# MYH10, Myosin heavy chain 10, Chlorocebus sabaeus [A0A0D9RDH4]

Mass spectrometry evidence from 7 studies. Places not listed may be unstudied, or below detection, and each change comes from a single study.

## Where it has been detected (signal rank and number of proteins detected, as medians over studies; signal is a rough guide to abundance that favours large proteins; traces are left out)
Vero E6 cells [#24 of 5100 (2 studies, 22 to 25)]
Vero E6 cells (Chlorocebus sabaeus with Severe acute respiratory syndrome coronavirus 2) [#120 of 2900 (6 studies, 24 to 220)]
COS-7 cells [#540 of 7900 (1 study)]